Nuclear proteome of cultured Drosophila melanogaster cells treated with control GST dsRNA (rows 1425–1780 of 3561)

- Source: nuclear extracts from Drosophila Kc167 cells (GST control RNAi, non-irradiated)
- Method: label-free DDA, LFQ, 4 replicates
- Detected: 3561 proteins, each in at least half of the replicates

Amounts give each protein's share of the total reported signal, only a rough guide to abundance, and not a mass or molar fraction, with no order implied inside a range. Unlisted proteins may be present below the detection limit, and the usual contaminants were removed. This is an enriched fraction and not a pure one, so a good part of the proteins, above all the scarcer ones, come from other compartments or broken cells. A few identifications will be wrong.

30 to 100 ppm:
- 38C.55, Lysosomal Pro-X carboxypeptidase [Q9VIM0]
- 4E-T, Eukaryotic translation initiation factor 4E transporter [Q8IH18]
- Acox1, Acyl-coenzyme A oxidase 1 [Q7KML2]
- Acox57D-p, Acyl-coenzyme A oxidase [Q9W2G9]
- ADD1, ADD domain-containing protein 1, isoform A [A1Z8R2]
- AGBE, 1,4-Alpha-Glucan branching enzyme [A1Z992]
- alpha-PheRS, Phenylalanine--tRNA ligase alpha subunit [Q9W3J5]
- anon-WO0153538.36, GM14349p [Q9VAC1]
- anon-WO0242455.53, Uncharacterized protein, isoform D [A1Z7S4]
- AP-2sigma, AP complex subunit sigma [Q9VDC3]
- Ar4, LD24696p [Q7JVH6]
- Ar5, LD24679p [Q9VHX4]
- Arc1, Activity-regulated cytoskeleton associated protein 1 [Q7K1U0]
- Arl8, ADP-ribosylation factor-like protein 8 [Q9VHV5]
- Arpc5, Actin-related protein 2/3 complex subunit 5 [Q9VQD8]
- Art1, Arginine methyltransferase 1 [Q9VGW7]
- ash2, Set1/Ash2 histone methyltransferase complex subunit ASH2 [Q94545]
- ast, Protein asteroid [Q9VPW1]
- Asun, Protein asunder [Q9VEX5]
- ATP8A, Phospholipid-transporting ATPase [Q6AWM7]
- aub, Protein aubergine [O76922]
- BcDNA:RE07994, Nucleolar protein 16 [Q9V9U9]
- BcDNA:RE30174, CG16985 protein [Q9VZZ6]
- BcDNA:RE63412, E2 ubiquitin-conjugating enzyme [M9PG40]
- BcDNA:RE63764, Uncharacterized protein, isoform H [M9NFF0]
- beg, Probable malonyl-CoA-acyl carrier protein transacylase, mitochondrial [Q8T3L6]
- BEST:LD29336, CG8326-PA [Q9VX38]
- beta-PheRS, Phenylalanine--tRNA ligase beta subunit [Q9VCA5]
- beta3GalTII, Hexosyltransferase [A1Z7G9]
- beta4GalNAcTB, Beta1,4-N-acetylgalactosaminyltransferase B [Q9VAQ8]
- bgcn, Protein benign gonial cell neoplasm [Q9W1I2]
- bif, Bifocal, isoform D [M9PGW8]
- BNIP3, BNIP3, isoform C [Q8IPU7]
- Brat1, Integrator complex assembly factor Brat1 [Q9VDE8]
- bs13c01.y1, Mitochondrial fission process protein 1 [Q9VX02]
- bsd, non-specific serine/threonine protein kinase [Q7KMI3]
- bsk, Stress-activated protein kinase JNK [P92208]
- CaBP1, Protein disulfide-isomerase A6 homolog [Q9V438]
- cal1, Chromosome alignment defect 1 [Q9VEN2]
- Caper, Caper, isoform A [Q9VM49]
- caz, RNA-binding protein cabeza [Q27294]
- Cbp20, Nuclear cap-binding protein subunit 2 [Q9V3L6]
- CDC40, Pre-mRNA-processing factor 17 [Q9VD52]
- Cdk9, Cyclin-dependent kinase 9 [O17432]
- Cep97, Centrosomal protein 97kDa, isoform B [Q9VQV7]
- Cfp1, CXXC-type zinc finger protein 1 [Q9W352]
- CG11007, Thioredoxin-related transmembrane protein 2 homolog [Q7JW12]
- CG12056, Neuferricin homolog [Q9W376]
- CG1307, Probable peptidyl-tRNA hydrolase 2 [O97067]
- CG13364, Translation machinery-associated protein 7 homolog [Q9XZS3]
- CG15014, THUMP domain-containing protein 1 homolog [Q9VZD8]
- CG31367, Uncharacterized protein, isoform C [A0A0B4KFB8]
- CG3634, Protein ST7 homolog [Q9VPB1]
- CG40228, Transcription elongation factor 1 homolog [Q8MQI6]
- CG5382, Zinc finger protein-like 1 homolog [Q9VD26]
- CG6911, IP01388p [Q9W4F9]
- CG7601, Dehydrogenase/reductase SDR family protein 7-like [Q9Y140]
- cg7879, FI22004p1 [Q9W0D6]
- CG8446-RE, FI15274p1 [G2J5Z0]
- CG9662, Putative oligosaccharyltransferase complex subunit CG9662 [Q9VQP9]
- CG9798, Elongation of very long chain fatty acids protein [Q95T98]
- cher, Filamin-A [Q9VEN1]
- Chmp1, Charged multivesicular body protein 1, isoform A [Q95SH2]
- cid, Histone H3-like centromeric protein cid [Q9V6Q2]
- ck, Myosin-VIIa [Q9V3Z6]
- CK02656, Uncharacterized protein, isoform B [Q9VPJ9]
- Clc, Clathrin light chain [Q9VWA1]
- cliff, Madf and zinc finger protein 1 [Q1LZ24]
- Clp, Cleavage and polyadenylation specificity factor subunit 4 [Q9VPT8]
- Col4a1, Collagen alpha-1(IV) chain [P08120]
- Coprox, Oxygen-dependent coproporphyrinogen-III oxidase [Q9V3D2]
- Cp110, Centriolar coiled coil protein 110kDa, isoform B [Q2PDW6]
- Cpsf160, Cleavage and polyadenylation specificity factor subunit 1 [Q9V726]
- Cpsf73, Cleavage and polyadenylation specificity factor 73 [Q9VE51]
- CPT2, Carnitine palmitoyltransferase 2 [Q9VZW7]
- Creld, RE58433p [Q9VPJ0]
- CstF50, Cleavage stimulation factor 50 kD subunit [Q9V9V0]
- CT34370, LD29159p [Q9VR55]
- Ctr9, Ctr9, isoform A [Q7K0X3]
- ctrip, Circadian trip, isoform K [A0A0B4LGR2]
- cue, Protein cueball [Q95RU0]
- CUT8, FI02826p [Q9VPF1]
- CycB, G2/mitotic-specific cyclin-B [P20439]
- dbe, KRR1 small subunit processome component homolog [Q9VPU8]
- dbr, BcDNA.LD26519 [Q9V474]
- Dd, CTD nuclear envelope phosphatase 1 homolog [Q9VRG7]
- Ddx1, ATP-dependent RNA helicase Ddx1 [Q9VNV3]
- Dhc16F, Dynein heavy chain at 16F [Q9VWZ3]
- Dhrs4, Dehydrogenase/reductase 4 [Q9VRJ4]
- DIP1, DISCO interacting protein 1, isoform E [Q8MRC7]
- Dis3, Dis3, isoform A [Q9VC93]
- Dlip3, Dorsal interacting protein 3 [Q7JZD5]
- Dmac2, Distal membrane arm assembly component 2 [Q9VPC1]
- DMAP1, DNA methyltransferase 1-associated protein 1 [Q7K3D8]
- Dmel\CG10062, FXNA-like protease [E1JGM3]
- Dmel\CG10103, IST1 homolog [M9PEC1]
- Dmel\CG10413, Solute carrier family 12 member 9 [Q9VJ75]
- Dmel\CG10418, U6 snRNA-associated Sm-like protein LSm2 [Q9VTW6]
- Dmel\CG10565, LD23875p [Q9VP77]
- Dmel\CG11030, FI04466p [Q9VMM7]
- Dmel\CG11562, GEO07775p1 [Q9VPN3]
- Dmel\CG11679, GM02445p [Q9VXQ8]
- Dmel\CG11771, LD37516p [Q9VC06]
- Dmel\CG12171, RE01652p [Q9VNF3]
- Dmel\CG12863, Zinc finger CCHC domain-containing protein 4 [A1Z9S8]
- Dmel\CG13850, GH07286p [Q9VD14]
- Dmel\CG14641, Pre-mRNA-splicing factor RBM22 [Q95RB1]
- Dmel\CG15514, Uncharacterized protein, isoform B [A0A0B4KHE1]
- Dmel\CG1582, Putative ATP-dependent RNA helicase DHX57 [Q9VZ55]
- Dmel\CG1622, Pre-mRNA-splicing factor 38 [Q9VYE9]
- Dmel\CG17493, Uncharacterized protein, isoform B [M9PGG8]
- Dmel\CG17544, Acyl-coenzyme A oxidase [Q9VIX4]
- Dmel\CG17660, GH17801p [Q9VQ34]
- Dmel\CG17734, GEO12665p1 [Q8INK7]
- Dmel\CG18789, C3H1-type domain-containing protein [Q9I7N3]
- Dmel\CG2124, CG2124 [Q9W2T3]
- Dmel\CG3163, LD24355p [Q9W1C8]
- Dmel\CG33523, LP10490p [Q9VRR4]
- Dmel\CG3397, GH17980p [Q9VGF1]
- Dmel\CG3500, Protein TEX261 [Q9W1R8]
- Dmel\CG42307, GH15104p1 [B7Z0C9]
- Dmel\CG42672, Ankyrin repeat-rich membrane spanning, isoform L [B7YZM7]
- Dmel\CG4360, Uncharacterized protein, isoform A [Q9VDN4]
- Dmel\CG4617, LD46272p [Q9W3S4]
- Dmel\CG5196, Palmitoyltransferase [Q9VG80]
- Dmel\CG5854, LD23561p [Q9VCF8]
- Dmel\CG5953, RE18252p [Q9VJK4]
- Dmel\CG6833, RNA exonuclease 4 [Q9VUC3]
- Dmel\CG7239, RE17389p [Q9VMM3]
- Dmel\CG7289, LD12115p [Q9VQ60]
- Dmel\CG7382, Mitochondrial import inner membrane translocase subunit Tim21 [Q9VMR0]
- Dmel\CG7518, Uncharacterized protein, isoform H [Q9VG05]
- Dmel\CG7739, RE36966p [Q9VUQ7]
- Dmel\CG8064, GH01043p [Q9VE98]
- Dmel\CG8397, DUF2012 domain-containing protein [A1ZA83]
- Dmel\CG8569, LD16826p [Q7K264]
- Dmel\CG8778, SD19268p [A1Z934]
- Dmel\CG9175, FI09914p [Q9VMH4]
- Dmel\CG9257, Malectin domain-containing protein [Q9VIG0]
- Dmel\CG9344, U6 snRNA-associated Sm-like protein LSm6 [Q9W2P5]
- Dmel\CG9917, FI17510p1 [Q9VXH7]
- DmP29, LD24657p [Q9W0X3]
- Doa, Darkener of apricot, isoform V [B7Z0R6]
- Dpy-30L1, Protein dpy-30 homolog [Q9VKQ9]
- Drp1, Dynamin related protein 1, isoform A [Q9VQE0]
- Edc3, Enhancer of mRNA-decapping protein 3 [Q9VVI2]
- Efr, Endoplasmic reticulum GDP-fucose transporter [Q9W429]
- EG:100G10.1, EG:100G10.1 protein [O76861]
- EG:171D11.2, LD18126p [Q8SWW9]
- eIF1A, Eukaryotic translation initiation factor 1A, isoform A [Q9VEA1]
- eIF2Bbeta, EG:100G10.3 protein [O76863]
- eIF2Bdelta, Eukaryotic translation initiation factor 2B subunit delta, isoform B [Q0E8X6]
- eIF3f1, Eukaryotic translation initiation factor 3 subunit F-1 [Q9VN50]
- eIF3k, Eukaryotic translation initiation factor 3 subunit K [Q9W2D9]
- eIF5B, Eukaryotic translation initiation factor 5B, isoform B [Q9VZP5]
- epsilonCOP, Coatomer subunit epsilon [Q9Y0Y5]
- Fanci, Fanconi anemia group I protein homolog [A1Z7L1]
- fdl, Probable beta-hexosaminidase fdl [Q8WSF3]
- Fip1, Factor interacting with poly(A) polymerase 1 [Q9VN31]
- Flacc, Fl(2)d-associated complex component [Q9VWN4]
- flw, Serine/threonine-protein phosphatase beta isoform [P48462]
- fra, FI24025p1 [A1Z920]
- fru, Fruitless, isoform O [A0A0B4KG97]
- Fundc1, RE45833p [Q9VL16]
- GckIII, non-specific serine/threonine protein kinase [Q9VEN3]
- GCS1, Glucosidase 1, isoform B [Q9VZ04]
- gem, Gemini, isoform F [A0A0B4LG06]
- Gem4b/Gem4c, Gem-associated protein 4b [Q8IRT0]
- GlcAT-I, Galactosylgalactosylxylosylprotein 3-beta-glucuronosyltransferase I [O97422]
- GlnRS, Probable glutamine--tRNA ligase [Q9Y105]
- Glyp, Glycogen phosphorylase [Q9XTL9]
- GlyRS, Glycine--tRNA ligase [Q9VUK8]
- Glys, Glycogen [starch] synthase [Q9VFC8]
- gpp, Histone-lysine N-methyltransferase, H3 lysine-79 specific [Q8INR6]
- Graf, Rho GTPase-activating protein Graf [X2JDY8]
- Grasp65, Grasp65 [Q9VW57]
- Grip91, Gamma-tubulin complex component 3 [Q9XYP8]
- gro, Protein groucho [P16371]
- GRP170, EG:25E8.1 protein [O46067]
- GstO2, Glutathione S transferase O2, isoform B [Q9VSL4]
- Hacl, 2-hydroxyacyl-CoA lyase [Q7K3B7]
- hay, General transcription and DNA repair factor IIH helicase/translocase subunit XPB [Q02870]
- hebe, GH10642p [Q7K568]
- heix, UbiA prenyltransferase domain-containing protein 1 homolog [Q9V3R8]
- heph, Hephaestus, isoform Z [A0A0B4LHY1]
- hfp, Poly(U)-binding-splicing factor hfp [Q8T6B9]
- HINT1, Uncharacterized protein, isoform B [Q86BQ4]
- Hmu, Adipocyte plasma membrane-associated protein Hemomucin [Q9VB46]
- HP1c, Heterochromatin protein 1c [Q9VCU6]
- hrm, Hermes, isoform A [Q7JWI7]
- Hsc70Cb, Hsc70Cb, isoform A [Q9VUC1]
- Hsp22, Heat shock protein 22 [P02515]
- Hsp70Bbb/Hsp70Bb/Hsp70Bc/…, Major heat shock 70 kDa protein Bbb [Q9VG58]
- idc, Identity crisis [Q9VDQ3]
- Idh3b, Isocitric dehydrogenase subunit beta [Q9VD58]
- Idh3g, Isocitrate dehydrogenase (NAD(+)) 3 non-catalytic subunit gamma, isoform A [Q8MT18]
- Ino80, Chromatin-remodeling ATPase INO80 [Q9VDY1]
- InR, Insulin-like receptor [P09208]
- IntS2, Integrator complex subunit 2 [Q9VX31]
- IntS6, Integrator complex subunit 6 [Q9W485]
- JIL-1, Chromosomal serine/threonine-protein kinase JIL-1 [Q9V3I5]
- kra, Protein krasavietz [Q9VNE2]
- l(2)05714, LD03394p [Q9VMX2]
- l(2)37Bb, FAD-dependent oxidoreductase domain-containing protein 1 homolog [Q9VJ10]
- l(2)k09913, Lethal (2) k09913, isoform F [A0A0B4LG95]
- l(3)mbt, LD05287p [Q9VB52]
- loco, Regulator of G-protein signaling loco [Q9VCX1]
- mahe, RNA helicase [Q9W3M7]
- MAN1, Inner nuclear membrane protein Man1 [Q7JRE4]
- mbm, Protein mushroom body miniature [Q9VPM5]
- Mcm5, DNA replication licensing factor Mcm5 [Q9VGW6]
- mei-9, DNA repair endonuclease XPF [Q24087]
- mei-P26, Protein meiotic P26 [M9PH32]
- meigo, Solute carrier family 35 member B1 homolog [Q9VDD7]
- Mia40, GEO12235p1 [Q9VAA6]
- Mmp1, Matrix metalloproteinase 1, isoform H [A0A0B4JDA7]
- mnb, Serine/threonine-protein kinase minibrain [P49657]
- mrn, General transcription factor IIH subunit 4 [Q9VUR1]
- mRpL10, Large ribosomal subunit protein uL10m [Q9VPL3]
- mRpL16, Large ribosomal subunit protein uL16m [Q9W547]
- mRpL2, Mitochondrial ribosomal protein L2 [Q9VTF8]
- mRpL39, Large ribosomal subunit protein mL39 [Q9VUJ0]
- mRpL40, Mitochondrial ribosomal protein L40 [Q9VGP7]
- mRpL44, Mitochondrial ribosomal protein L44 [Q9VNC1]
- mRpL53, Mitochondrial ribosomal protein L53 [A1Z9J6]
- mRpS22, GH07821p [Q9VAY9]
- mRpS30, GH05406p [Q9VXP3]
- mRpS33, Small ribosomal subunit protein mS33 [Q9VEV5]
- mRpS4, U3 small nucleolar ribonucleoprotein protein IMP3 [Q7JZ53]
- MSBP, LD12946p [Q9VXM4]
- Msh6, Probable DNA mismatch repair protein Msh6 [Q9VUM0]
- mtgo, LD30602p [Q9VJJ8]
- mtTFB2, Dimethyladenosine transferase 2, mitochondrial [Q9VH38]
- Mulk, Acylglycerol kinase, mitochondrial [Q9VL10]
- Naa15-16, N(Alpha)-acetyltransferase 15/16, isoform A [Q9VWI2]
- Naa40, N-alpha-acetyltransferase 40 [Q9VAI4]
- Nacalpha, Nascent polypeptide-associated complex subunit alpha [Q94518]
- Nct, Nicastrin [Q9VC27]
- ND-20, Probable NADH dehydrogenase [ubiquinone] iron-sulfur protein 7, mitochondrial [Q9VXK7]
- nes, Lysophospholipid acyltransferase 5 [Q9VVX5]
- nesd, Protein nessun dorma [Q9VIP0]
- Nipped-B, Nipped-B protein [Q7PLI2]
- Nkap, NF-kappa-B-activating protein [Q9VB74]
- Nmd3, 60S ribosomal export protein NMD3 [O46050]
- Npc1a, Niemann-Pick type C-1a, isoform E [X2J9B0]
- Npc2a, NPC intracellular cholesterol transporter 2 homolog a [Q9VQ62]
- Nrx-IV, Neurexin-4 [Q94887]
- opm, Opossum, isoform A [Q9VXY9]
- Orc2, Origin recognition complex subunit 2 [Q24168]
- Ostm1, GH26007p [Q95SH7]
- ox, Cytochrome b-c1 complex subunit 9 [Q9XY35]
- p38b, Mitogen-activated protein kinase p38b [O61443]
- p53, p53, isoform E [A0A0B4K7P1]
- papi, Tudor and KH domain-containing protein homolog [Q9VQ91]
- path, Proton-coupled amino acid transporter-like protein pathetic [Q9VT04]
- Patr-1, Protein associated with topo II related - 1, isoform A [Q9VEN9]
- Pax, Paxillin, isoform B [Q9VIX3]
- Pgant5, Polypeptide N-acetylgalactosaminyltransferase 5 [Q6WV17]
- Pgk, Phosphoglycerate kinase [Q01604]
- Pitslre, Serine/threonine-protein kinase PITSLRE [Q9VPC0]
- Poc1, POC1 centriolar protein homolog [Q9VU65]
- PolG1, DNA polymerase subunit gamma-1, mitochondrial [Q27607]
- Polr2G, DNA-directed RNA polymerase II subunit RPB7 [Q9VFB5]
- Polr2K, DNA-directed RNA polymerases I, II, and III subunit RPABC4 [Q6IGE3]
- Ppt1, Palmitoyl-protein thioesterase 1 [Q9W3C7]
- PRL-1, PRL-1 phosphatase [O61722]
- PRP4 [Q9Y145]
- Psa, Aminopeptidase [Q9W0E4]
- psidin, Phagocyte signaling-impaired protein [Q9VDQ7]
- Psn, Presenilin homolog [O02194]
- Ptip, PAX transcription activation domain interacting protein [Q9VUB7]
- Rab10, LD39986p [O15971]
- Rab18, GH11193p [Q9W4A0]
- Rab6, Ras-related protein Rab6 [O18334]
- RanBPM, Ran-binding protein M, isoform F [A0A0B4KFL0]
- Rat1, 5'-3' exoribonuclease 2 homolog [Q9VM71]
- Rbp1-like, RE47308p [Q9VYD8]
- rdog, LD17001p [Q961D3]
- RhoGDI, Rho GDP-dissociation inhibitor 3 [Q9VW59]
- Rlb1, Rlb1 [Q27411]
- RpIIIC160, DNA-directed RNA polymerase subunit [A8JUY3]
- RpL38, Large ribosomal subunit protein eL38 [Q9W5N2]
- Rpn10, 26S proteasome non-ATPase regulatory subunit 4 [P55035]
- Rpn5, GH11341p [Q9V3Z4]
- Rpp30, GH06023p [Q9VPM0]
- RpS15Ab, Small ribosomal subunit protein uS8B [Q7KR04]
- Rpt2, 26S proteasome regulatory subunit 4 [P48601]
- Rpt3, 26S proteasome regulatory complex subunit p48A [Q9V405]
- Rpt4, Regulatory particle triple-A ATPase 4 [Q9W414]
- Rpt6, 26S proteasome regulatory subunit 8 [O18413]
- Rtc1, Probable RNA 3'-terminal phosphate cyclase-like protein [P56175]
- Sas10, Something about silencing protein 10 [Q9I7W5]
- scf, Reticulocalbin-3 [Q9W0H8]
- schlank, LD18904p [Q9W423]
- ScsbetaG, Succinate--CoA ligase [Q9V470]
- Sec23, Protein transport protein SEC23 [Q9VNF8]
- SelT, Thioredoxin reductase-like selenoprotein T homolog CG3887 [Q9VMV6]
- sgg, Protein kinase shaggy [P18431]
- shi, Dynamin [P27619]
- simj, Simjang, isoform A [Q0E8G1]
- sip2, Septin interacting protein 2, isoform A [Q9VM57]
- SkpA, GEO01111p1 [O77430]
- Slc25A46a, GH15472p [Q9VXK8]
- Slh, Protein sly1 homolog [Q24179]
- snama, Something that sticks like glue, isoform A [Q9XZ21]
- snf, U1 small nuclear ribonucleoprotein A [P43332]
- Spc105R, Spc105-related, isoform A [Q9VPB2]
- spdi, FI18193p1 [Q0KHX7]
- spel1, DNA mismatch repair protein spellchecker 1 [P43248]
- spen, Protein split ends [Q8SX83]
- Spf45, Splicing factor 45 [Q7PL83]
- spin, Protein spinster [Q9GQQ0]
- Spt-I, Serine palmitoyltransferase 1 [Q6NR46]
- sqh, Myosin regulatory light chain sqh [P40423]
- Srlp, LP03547p [Q9VG69]
- Srp54, LD29830p [Q9VL71]
- Srp54k, Signal recognition particle 54 kDa protein [Q9V3D9]
- SRPK, SR protein kinase, isoform A [Q0E965]
- ssp3, Short spindle 3, isoform B [X2J6U8]
- Strica, DREAM [Q7KHK9]
- Surf1, SURF1-like protein [Q9U4F3]
- Syx1A, Syntaxin-1A [Q24547]
- Syx7, LD23667p [Q7K0X9]
- Taf9, Transcription initiation factor TFIID subunit 9 [Q27272]
- Tango11, Transport and Golgi organization protein 11 [Q961C9]
- tank, IP13216p [Q9VR33]
- Taz, Tafazzin [Q9V6G5]
- Tbp, TATA-box-binding protein [P20227]
- TBPH, TAR DNA-binding protein 43 [Q8SXP8]
- Tdp1, Tyrosyl-DNA phosphodiesterase 1 [Q9VQM4]
- tea, Telomere ends associated, isoform E [A1Z818]
- thoc7, THO complex protein 7 [Q8IRJ8]
- Tim10, Mitochondrial import inner membrane translocase subunit Tim10 [Q9W2D6]
- Tim9a, Mitochondrial import inner membrane translocase subunit Tim9 [Q9VYD7]
- Tmem126, Transmembrane protein 126 [Q9VLM7]
- Top3beta, DNA topoisomerase 3-beta [O96651]
- Torsin, Torsin-like protein [O77277]
- TRAM, Translocating chain-associated membrane protein [Q9W5C2]
- TrpRS, Tryptophan--tRNA ligase, cytoplasmic [Q0KI98]
- Tsp42Ed, Tetraspanin [Q7JWV7]
- Tsp42El, Tetraspanin [Q7K527]
- twin, poly(A)-specific ribonuclease [Q9VCB6]
- U2A, Probable U2 small nuclear ribonucleoprotein A' [Q9V4Q8]
- Uba2, SUMO-activating enzyme subunit [Q7KUA4]
- Ufm1, Ubiquitin-fold modifier 1 [A8DYH2]
- Upf1, Regulator of nonsense transcripts 1 homolog [Q9VYS3]
- Vamp7, Vesicle-associated membrane protein 7 [Q7JYX5]
- Vha14-1, V-type proton ATPase subunit F 1 [Q24583]
- vkg, Viking, isoform A [Q9VMV5]
- Wbp2, WW domain binding protein 2, isoform F [M9PFH0]
- WDR79, Telomerase Cajal body protein 1 homolog [Q6NL34]
- Wdr82, WD repeat-containing protein 82 [Q9VLN1]
- wfs1, Wolframin [Q8IMZ9]
- YL-1, Vacuolar protein sorting-associated protein 72 homolog [Q9VKM6]
- zfh1, Zinc finger protein 1 [P28166]
- ZnT49B, Proton-coupled zinc antiporter SLC30A9, mitochondrial [A1Z936]